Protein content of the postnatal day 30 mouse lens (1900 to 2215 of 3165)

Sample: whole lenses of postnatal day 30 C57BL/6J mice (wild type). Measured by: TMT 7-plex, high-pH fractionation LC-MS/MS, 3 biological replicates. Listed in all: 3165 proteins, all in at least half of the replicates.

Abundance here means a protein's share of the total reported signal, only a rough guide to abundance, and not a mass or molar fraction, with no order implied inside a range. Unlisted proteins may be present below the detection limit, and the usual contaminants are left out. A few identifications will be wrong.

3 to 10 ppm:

| Symbol | Protein |
| --- | --- |
| Abat | 4-aminobutyrate aminotransferase, mitochondrial |
| Ap3s1 | AP-3 complex subunit sigma-1 |
| Apip | Methylthioribulose-1-phosphate dehydratase |
| Appl1 | DCC-interacting protein 13-alpha |
| Ash2l | Set1/Ash2 histone methyltransferase complex subunit ASH2 |
| Ccdc47 | PAT complex subunit CCDC47 |
| Cdc23 | Cell division cycle protein 23 homolog |
| Cmas | N-acylneuraminate cytidylyltransferase |
| Commd2 | COMM domain-containing protein 2 |
| Dazap1 | DAZ-associated protein 1 |
| Dera | Deoxyribose-phosphate aldolase |
| Dnmbp | Dynamin-binding protein |
| Fbxo22 | F-box only protein 22 |
| Fdft1 | Squalene synthase |
| Gbe1 | 1,4-alpha-glucan-branching enzyme |
| Ggps1 | Geranylgeranyl pyrophosphate synthase |
| Gnl1 | Guanine nucleotide-binding protein-like 1 |
| Hacd3 | Very-long-chain (3R)-3-hydroxyacyl-CoA dehydratase 3 |
| Iah1 | Isoamyl acetate-hydrolyzing esterase 1 homolog |
| Isoc1 | Isochorismatase domain-containing protein 1 |
| Lsm8 | U6 snRNA-associated Sm-like protein LSm8 |
| Lss | Lanosterol synthase |
| Ltn1 | E3 ubiquitin-protein ligase listerin |
| Mecr | Enoyl-[acyl-carrier-protein] reductase, mitochondrial |
| Mlf2 | Myeloid leukemia factor 2 |
| Mycbp | c-Myc-binding protein |
| Myo18a | Unconventional myosin-XVIIIa |
| Ncln | BOS complex subunit NCLN |
| Ncstn | Nicastrin |
| Ndufa2 | NADH dehydrogenase [ubiquinone] 1 alpha subcomplex subunit 2 |
| Ndufa5 | NADH dehydrogenase [ubiquinone] 1 alpha subcomplex subunit 5 |
| Nenf | Neudesin |
| P3h1 | Prolyl 3-hydroxylase 1 |
| Pccb | Propionyl-CoA carboxylase beta chain, mitochondrial |
| Ppp6c | Serine/threonine-protein phosphatase 6 catalytic subunit |
| Prepl | Prolyl endopeptidase-like |
| Psmd10 | 26S proteasome non-ATPase regulatory subunit 10 |
| Rad21 | Double-strand-break repair protein rad21 homolog |
| Ranbp3 | Ran-binding protein 3 |
| Rpa1 | Replication protein A 70 kDa DNA-binding subunit |
| Rraga | Ras-related GTP-binding protein A |
| Rwdd1 | RWD domain-containing protein 1 |
| Scamp1 | Secretory carrier-associated membrane protein 1 |
| Scpep1 | Retinoid-inducible serine carboxypeptidase |
| Sec62 | Translocation protein SEC62 |
| Sgpl1 | Sphingosine-1-phosphate lyase 1 |
| Spag9/Mapk8ip3 | C-Jun-amino-terminal kinase-interacting protein 4 |
| Strn4/Strn3/Strn | Striatin-4 |
| Tbce | Tubulin-specific chaperone E |
| Tdrkh | Tudor and KH domain-containing protein |
| Tmem245 | Transmembrane protein 245 |
| Tmem30a | Cell cycle control protein 50A |
| Trir | Telomerase RNA component interacting RNase |
| Tsfm | Elongation factor Ts, mitochondrial |
| Ube4b | Ubiquitin conjugation factor E4 B |
| Vps26a/Vps26b | Vacuolar protein sorting-associated protein 26A |

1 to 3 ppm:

| Gene name | Protein |
| --- | --- |
| Aasdhppt | L-aminoadipate-semialdehyde dehydrogenase-phosphopantetheinyl transferase |
| Acadvl | Very long-chain specific acyl-CoA dehydrogenase, mitochondrial |
| Acot2 | Acyl-coenzyme A thioesterase 2, mitochondrial |
| Actr1b | Beta-centractin |
| Ak3 | GTP:AMP phosphotransferase AK3, mitochondrial |
| Aldh16a1 | Aldehyde dehydrogenase family 16 member A1 |
| Anapc2 | Anaphase-promoting complex subunit 2 |
| Appl2 | DCC-interacting protein 13-beta |
| Arfgap3/Arfgap2 | ADP-ribosylation factor GTPase-activating protein 3 |
| Arhgap12 | Rho GTPase-activating protein 12 |
| Arid1a | AT-rich interactive domain-containing protein 1A |
| Arl2bp | ADP-ribosylation factor-like protein 2-binding protein |
| Arl6 | ADP-ribosylation factor-like protein 6 |
| Armc6 | Armadillo repeat-containing protein 6 |
| Arpin | Arpin |
| Asph | Aspartyl/asparaginyl beta-hydroxylase |
| Atad3a | ATPase family AAA domain-containing protein 3A |
| Bag2 | BAG family molecular chaperone regulator 2 |
| Bcas2 | Pre-mRNA-splicing factor SPF27 |
| Bcat1 | Branched-chain-amino-acid aminotransferase, cytosolic |
| Bcat2 | Branched-chain-amino-acid aminotransferase, mitochondrial |
| Bccip | BRCA2 and CDKN1A-interacting protein |
| Bphl | Serine hydrolase BPHL |
| Bri3bp | BRI3-binding protein |
| Camk2d | Calcium/calmodulin-dependent protein kinase type II subunit delta |
| Capn1 | Calpain-1 catalytic subunit |
| Ccdc22 | Coiled-coil domain-containing protein 22 |
| Cd151 | CD151 antigen |
| Cdc123 | Translation initiation factor eIF2 assembly protein |
| Cdc5l | Cell division cycle 5-like protein |
| Cdc73 | Parafibromin |
| Cdk1 | Cyclin-dependent kinase 1 |
| Cdk5 | Cyclin-dependent kinase 5 |
| Cers2 | Ceramide synthase 2 |
| Cetn2 | Centrin-2 |
| Cetn3 | Centrin-3 |
| Cfdp1 | Craniofacial development protein 1 |
| Champ1 | Chromosome alignment-maintaining phosphoprotein 1 |
| Chchd3 | MICOS complex subunit Mic19 |
| Chka | Choline kinase alpha |
| Chmp1a | Charged multivesicular body protein 1a |
| Chmp2b | Charged multivesicular body protein 2b |
| Cirbp | Cold-inducible RNA-binding protein |
| Clip2 | CAP-Gly domain-containing linker protein 2 |
| Cnrip1 | CB1 cannabinoid receptor-interacting protein 1 |
| Col12a1 | Collagen alpha-1(XII) chain |
| Col4a1 | Collagen alpha-1(IV) chain |
| Col4a2 | Collagen alpha-2(IV) chain |
| Commd6 | COMM domain-containing protein 6 |
| Cox17 | Cytochrome c oxidase copper chaperone |
| Cpt1a | Carnitine O-palmitoyltransferase 1, liver isoform |
| Crbn | Protein cereblon |
| Creld1 | Protein disulfide isomerase Creld1 |
| Crmp1/Dpysl3 | Dihydropyrimidinase-related protein 1 |
| Crot | Peroxisomal carnitine O-octanoyltransferase |
| Csnk1a1 | Casein kinase I isoform alpha |
| Ctnnbl1 | Beta-catenin-like protein 1 |
| Cyb5a | Cytochrome b5 |
| Daam1 | Disheveled-associated activator of morphogenesis 1 |
| Dag1 | Dystroglycan 1 |
| Dcaf7 | DDB1- and CUL4-associated factor 7 |
| Dctn6 | Dynactin subunit 6 |
| Dctpp1 | dCTP pyrophosphatase 1 |
| Dda1 | DET1- and DDB1-associated protein 1 |
| Ddrgk1 | DDRGK domain-containing protein 1 |
| Dhrs4 | Dehydrogenase/reductase SDR family member 4 |
| Diablo | Diablo IAP-binding mitochondrial protein |
| Dlgap4 | Disks large-associated protein 4 |
| Dmd | Dystrophin |
| Dmtn | Dematin |
| Dnajc9 | DnaJ homolog subfamily C member 9 |
| Dock7 | Dedicator of cytokinesis protein 7 |
| Dpm1 | Dolichol-phosphate mannosyltransferase subunit 1 |
| Dpy30 | Protein dpy-30 homolog |
| Dtymk | Thymidylate kinase |
| Echdc1 | Ethylmalonyl-CoA decarboxylase |
| Eea1 | Early endosome antigen 1 |
| Eipr1 | EARP and GARP complex-interacting protein 1 |
| Emd | Emerin |
| Eny2 | Transcription and mRNA export factor ENY2 |
| Epha2 | Ephrin type-A receptor 2 |
| Ephx2 | Bifunctional epoxide hydrolase 2 |
| Epn1 | Epsin-1 |
| Fahd1 | Oxaloacetate tautomerase FAHD1, mitochondrial |
| Fam107b | Protein FAM107B |
| Fam162a | Protein FAM162A |
| Fam210b | Protein FAM210B, mitochondrial |
| Farp1 | FERM, ARHGEF and pleckstrin domain-containing protein 1 |
| Fen1 | Flap endonuclease 1 |
| Fkbp5 | Peptidyl-prolyl cis-trans isomerase FKBP5 |
| Fto | Alpha-ketoglutarate-dependent dioxygenase FTO |
| Fyco1 | FYVE and coiled-coil domain-containing protein 1 |
| Gapvd1 | GTPase-activating protein and VPS9 domain-containing protein 1 |
| Gatd1 | Glutamine amidotransferase-like class 1 domain-containing protein 1 |
| Glul | Glutamine synthetase |
| Gnao1 | Guanine nucleotide-binding protein G(o) subunit alpha |
| Golph3 | Golgi phosphoprotein 3 |
| Grwd1 | Glutamate-rich WD repeat-containing protein 1 |
| Gstm6 | Glutathione S-transferase Mu 6 |
| Gtf2e1 | General transcription factor IIE subunit 1 |
| Hdac6 | Protein deacetylase HDAC6 |
| Hibadh | 3-hydroxyisobutyrate dehydrogenase, mitochondrial |
| Hmgn5 | High mobility group nucleosome-binding domain-containing protein 5 |
| Hook3 | Protein Hook homolog 3 |
| Hspa13 | Heat shock 70 kDa protein 13 |
| Idh3g | Isocitrate dehydrogenase [NAD] subunit gamma 1, mitochondrial |
| Ikbip | Inhibitor of nuclear factor kappa-B kinase-interacting protein |
| Irf3 | Interferon regulatory factor 3 |
| Irgq | Immunity-related GTPase family Q protein |
| Iscu | Iron-sulfur cluster assembly enzyme ISCU |
| Kdsr | 3-ketodihydrosphingosine reductase |
| Kifap3/Gspt1 | Kinesin-associated protein 3 |
| Kifbp | KIF-binding protein |
| Klhdc4 | Kelch domain-containing protein 4 |
| Kng1 | Kininogen-1 |
| Kpna2 | Importin subunit alpha-1 |
| Kpna6 | Importin subunit alpha-7 |
| Kyat1 | Kynurenine--oxoglutarate transaminase 1 |
| Lamp1 | Lysosome-associated membrane glycoprotein 1 |
| Ldah | Lipid droplet-associated hydrolase |
| Lig3 | DNA ligase 3 |
| Lrrc20 | Leucine-rich repeat-containing protein 20 |
| Lrrfip1 | Leucine-rich repeat flightless-interacting protein 1 |
| Lsm14a | Protein LSM14 homolog A |
| Lsm4 | U6 snRNA-associated Sm-like protein LSm4 |
| Luc7l3 | Luc7-like protein 3 |
| Map7 | Ensconsin |
| Mark3/Mark2 | MAP/microtubule affinity-regulating kinase 3 |
| Mcrip1 | Mapk-regulated corepressor-interacting protein 1 |
| Mia2 | Melanoma inhibitory activity protein 2 |
| Mien1 | Migration and invasion enhancer 1 |
| Mms19 | MMS19 nucleotide excision repair protein homolog |
| Mob4 | MOB-like protein phocein |
| Morf4l1 | Mortality factor 4-like protein 1 |
| Morf4l2 | Mortality factor 4-like protein 2 |
| Mprip/Triobp | Myosin phosphatase Rho-interacting protein |
| Mrpl12 | Large ribosomal subunit protein bL12m |
| Msh6 | DNA mismatch repair protein Msh6 |
| Mtch1 | Mitochondrial carrier homolog 1 |
| Mtfr1l | Mitochondrial fission regulator 1-like |
| Mtr | Methionine synthase |
| Mvk | Mevalonate kinase |
| Mvp | Major vault protein |
| Myh14 | Myosin-14 |
| Nck2 | Cytoplasmic protein NCK2 |
| Ndufa6 | NADH dehydrogenase [ubiquinone] 1 alpha subcomplex subunit 6 |
| Ndufaf2 | NADH dehydrogenase [ubiquinone] 1 alpha subcomplex assembly factor 2 |
| Ndufs2 | NADH dehydrogenase [ubiquinone] iron-sulfur protein 2, mitochondrial |
| Ndufs6 | NADH dehydrogenase [ubiquinone] iron-sulfur protein 6, mitochondrial |
| Nemf/Cst3 | Ribosome quality control complex subunit NEMF |
| Nip7 | 60S ribosome subunit biogenesis protein NIP7 homolog |
| Nudcd2 | NudC domain-containing protein 2 |
| Nudt4 | Diphosphoinositol polyphosphate phosphohydrolase 2 |
| Nup133 | Nuclear pore complex protein Nup133 |
| Odr4 | Protein odr-4 homolog |
| Osgep | tRNA N6-adenosine threonylcarbamoyltransferase |
| Pak1ip1 | p21-activated protein kinase-interacting protein 1 |
| Pcca | Propionyl-CoA carboxylase alpha chain, mitochondrial |
| Pcm1 | Pericentriolar material 1 protein |
| Pcyox1l | Prenylcysteine oxidase 1-like |
| Pds5a/Pds5b | Sister chromatid cohesion protein PDS5 homolog A |
| Pds5b | Sister chromatid cohesion protein PDS5 homolog B |
| Pdxk | Pyridoxal kinase |
| Pex14 | Peroxisomal membrane protein PEX14 |
| Pgm2 | Phosphopentomutase |
| Phf5a | PHD finger-like domain-containing protein 5A |
| Pigs | GPI-anchor transamidase component PIGS |
| Pklr | Pyruvate kinase PKLR |
| Plod2 | Procollagen-lysine,2-oxoglutarate 5-dioxygenase 2 |
| Plrg1 | Pleiotropic regulator 1 |
| Pmm2 | Phosphomannomutase 2 |
| Polr2a | DNA-directed RNA polymerase II subunit RPB1 |
| Polr2g | DNA-directed RNA polymerase II subunit RPB7 |
| Ppa2 | Inorganic pyrophosphatase 2, mitochondrial |
| Ppil3 | Peptidyl-prolyl cis-trans isomerase-like 3 |
| Ppp4r3a/Ppp4r3b | Serine/threonine-protein phosphatase 4 regulatory subunit 3A |
| Praf2 | PRA1 family protein 2 |
| Prkar2a | cAMP-dependent protein kinase type II-alpha regulatory subunit |
| Prpf40a | Pre-mRNA-processing factor 40 homolog A |
| Psme3ip1 | PSME3-interacting protein |
| Ptn | Pleiotrophin |
| Pum1 | Pumilio homolog 1 |
| Q5EBG8 | Uncharacterized protein C1orf50 homolog |
| Q91V76 | Ester hydrolase C11orf54 homolog |
| Rab5b | Ras-related protein Rab-5B |
| Rab8b/Rab8a | Ras-related protein Rab-8B |
| Rabep1 | Rab GTPase-binding effector protein 1 |
| Ralgps2 | Ras-specific guanine nucleotide-releasing factor RalGPS2 |
| Rbbp9 | Serine hydrolase RBBP9 |
| Rbm10/Rbm5 | RNA-binding protein 10 |
| Rbm12/Sptan1 | RNA-binding protein 12 |
| Rbm26 | RNA-binding protein 26 |
| Rbm39 | RNA-binding protein 39 |
| Rcc1 | Regulator of chromosome condensation |
| Reep2 | Receptor expression-enhancing protein 2 |
| Rer1 | Protein RER1 |
| Rimoc1 | RAB7A-interacting MON1-CCZ1 complex subunit 1 |
| Rnmt | mRNA cap guanine-N(7) methyltransferase |
| Rock2 | Rho-associated protein kinase 2 |
| Rwdd4 | RWD domain-containing protein 4 |
| Saal1 | Protein SAAL1 |
| Scamp4 | Secretory carrier-associated membrane protein 4 |
| Sec11a | Signal peptidase complex catalytic subunit SEC11A |
| Seh1l | Nucleoporin SEH1 |
| Selenof | Selenoprotein F |
| Sephs1 | Selenide, water dikinase 1 |
| Shc1 | SHC-transforming protein 1 |
| Slc25a12 | Electrogenic aspartate/glutamate antiporter SLC25A12, mitochondrial |
| Slk | STE20-like serine/threonine-protein kinase |
| Smarca1/Smarca5 | SWI/SNF-related matrix-associated actin-dependent regulator of chromatin subfamily A member 1 |
| Smarca5 | SWI/SNF-related matrix-associated actin-dependent regulator of chromatin subfamily A member 5 |
| Smarcb1 | SWI/SNF-related matrix-associated actin-dependent regulator of chromatin subfamily B member 1 |
| Smpd2 | Sphingomyelin phosphodiesterase 2 |
| Snca | Alpha-synuclein |
| Snrnp40 | U5 small nuclear ribonucleoprotein 40 kDa protein |
| Snrpc | U1 small nuclear ribonucleoprotein C |
| Sntb2/Sntb1/Snta1 | Beta-2-syntrophin |
| Srrm1/Usp24 | Serine/arginine repetitive matrix protein 1 |
| Srsf9 | Serine/arginine-rich splicing factor 9 |
| Ssr1 | Translocon-associated protein subunit alpha |
| Ssx2ip | Afadin- and alpha-actinin-binding protein |
| Stx7 | Syntaxin-7 |
| Swi5 | DNA repair protein SWI5 homolog |
| Sympk | Symplekin |
| Tbcel | Tubulin-specific chaperone cofactor E-like protein |
| Tcp11 | T-complex protein 11 |
| Timm50 | Mitochondrial import inner membrane translocase subunit TIM50 |
| Tmem109 | Voltage-gated monoatomic cation channel TMEM109 |
| Tmem205 | Transmembrane protein 205 |
| Tmem223 | Transmembrane protein 223 |
| Tmem40 | Transmembrane protein 40 |
| Tmx4 | Thioredoxin-related transmembrane protein 4 |
| Tollip | Toll-interacting protein |
| Tomm20 | Mitochondrial import receptor subunit TOM20 homolog |
| Top2a/Top2b | DNA topoisomerase 2-alpha |
| Tor1aip1 | Torsin-1A-interacting protein 1 |
| Tpp1 | Tripeptidyl-peptidase 1 |
| Trappc1 | Trafficking protein particle complex subunit 1 |
| Trappc2 | Trafficking protein particle complex subunit 2 |
| Trappc4 | Trafficking protein particle complex subunit 4 |
| Tsc2 | Tuberin |
| Tsr2 | Pre-rRNA-processing protein TSR2 homolog |
| Txlna | Alpha-taxilin |
| Uap1l1 | UDP-N-acetylhexosamine pyrophosphorylase-like protein 1 |
| Ubap2 | Ubiquitin-associated protein 2 |
| Ubqln2 | Ubiquilin-2 |
| Unc119 | Protein unc-119 homolog A |
| Usp15 | Ubiquitin carboxyl-terminal hydrolase 15 |
| Usp24 | Ubiquitin carboxyl-terminal hydrolase 24 |
| Vasp | Vasodilator-stimulated phosphoprotein |
| Vps26b | Vacuolar protein sorting-associated protein 26B |
| Vps28 | Vacuolar protein sorting-associated protein 28 homolog |
| Vps36 | Vacuolar protein-sorting-associated protein 36 |
| Washc4 | WASH complex subunit 4 |
| Xrn2 | 5'-3' exoribonuclease 2 |
| Yme1l1 | ATP-dependent zinc metalloprotease YME1L1 |
| Zfr | Zinc finger RNA-binding protein |
| Znf638 | Zinc finger protein 638 |
| Zpr1 | Zinc finger protein ZPR1 |
| Zyx | Zyxin |